## Bos taurus Isopentenyl-diphosphate Delta-isomerase 1 (IDI1)

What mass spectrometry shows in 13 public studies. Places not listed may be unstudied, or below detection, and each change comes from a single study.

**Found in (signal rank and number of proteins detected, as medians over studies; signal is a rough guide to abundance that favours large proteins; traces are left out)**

- liver: rank 210 of 720 (1 study)
- rumen wall: rank 320 of 560 (1 study)
- myoblasts: rank 930 of 4800 (1 study)
- vitreous humor: rank 470 of 1200 (1 study)
- testis: rank 1000 of 4400 (1 study)
- rumen epithelium: rank 860 of 3000 (1 study)
- submandibular gland: rank 890 of 3100 (1 study)
- corpus luteum: rank 670 of 1700 (1 study)
- MDBK cells: rank 1300 of 3100 (1 study)
- MDBK cells (Bos taurus with Caprine alphaherpesvirus 1): rank 1400 of 3100 (1 study)
- cumulus cells: rank 1300 of 2100 (1 study)
- 4-6 cell embryo: rank 1100 of 1600 (1 study)
- kidney: rank 2300 of 5200 (1 study)
- arcuate nucleus: rank 2600 of 4300 (1 study)

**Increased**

- estrous cycle day 8-12 vs day 5-7 — corpus luteum of German Fleckvieh dairy cows — 1.8x (n=8)
- conventional differentiation medium vs undifferentiated myoblasts in myoblast medium — primary bovine myoblast lines derived from skeletal muscle and expanded in culture — 1.5x (n=2)

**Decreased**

- estrous cycle day >18 vs day 13-17 (regression) — corpus luteum of German Fleckvieh dairy cows — 4.7x (n=8)

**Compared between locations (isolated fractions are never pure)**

- outer cortex region 1 vs outer cortex region 2 — soluble fraction of lens cortex fiber cells from bovine lenses — 2.7x higher (n=4)